Caenorhabditis elegans tdc-1 – Tyrosine decarboxylase

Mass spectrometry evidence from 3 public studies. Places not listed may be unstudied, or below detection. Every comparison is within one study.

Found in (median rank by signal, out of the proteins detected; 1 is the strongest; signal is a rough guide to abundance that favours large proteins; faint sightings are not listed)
- young adult — #3800 of 5400 (1 study)
- whole animal — #4100 of 6000 (1 study)

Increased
- 1-day-old adult Caenorhabditis elegans wild-type worms | cisplatin (300 ug/ml, 6 h) vs untreated | 1.7x (n=4)

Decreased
- whole adult Caenorhabditis elegans worms fed E. coli HT115 | tif-1A RNAi vs control RNAi at adult day 12 | 1.6x (n=5)